## Bos taurus Ubiquitin-ribosomal protein eS31 fusion protein (RPS27A)

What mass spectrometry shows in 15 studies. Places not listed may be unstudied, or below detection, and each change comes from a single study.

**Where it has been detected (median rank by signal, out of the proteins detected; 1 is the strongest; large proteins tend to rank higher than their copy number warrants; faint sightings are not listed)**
granulosa cells  rank 4 of 4100 (1 study)
myoblasts  rank 13 of 4800 (1 study)
blastocyst  rank 21 of 2300 (1 study)
milk somatic cells  rank 23 of 1500 (1 study)
anterior pituitary  rank 45 of 3800 (1 study)
arcuate nucleus  rank 81 of 4300 (1 study)
liver  rank 40 of 720 (1 study)
kidney  rank 120 of 5200 (1 study)
oocytes  rank 170 of 700 (2 studies, 64 to 280)
rumen epithelium  rank 380 of 3000 (1 study)
endometrial epithelial cells  rank 510 of 1700 (1 study)

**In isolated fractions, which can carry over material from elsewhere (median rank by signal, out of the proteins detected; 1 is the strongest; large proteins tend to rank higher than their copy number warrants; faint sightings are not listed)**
uterine fluid, extracellular vesicles  rank 38 of 1200 (1 study)
articular cartilage, culture medium  rank 110 of 470 (1 study)
oviduct, decellularized extracellular matrix  rank 310 of 2500 (1 study)
ovarian medulla, decellularized extracellular matrix  rank 310 of 2200 (1 study)
ovarian cortex, decellularized extracellular matrix  rank 320 of 1900 (1 study)
endometrium, decellularized extracellular matrix  rank 340 of 1900 (1 study)

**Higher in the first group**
dexamethasone vs none, both with injury plus cytokines [culture medium of knee articular cartilage explants from 1-2-week-old calves]: 1.8x (n=3)

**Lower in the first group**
TNFα/IL-6/sIL-6R cytokines vs untreated [culture medium of knee articular cartilage explants from 1-2-week-old calves]: 2.4x (n=3)
injury plus cytokines vs untreated [culture medium of knee articular cartilage explants from 1-2-week-old calves]: 1.6x (n=3)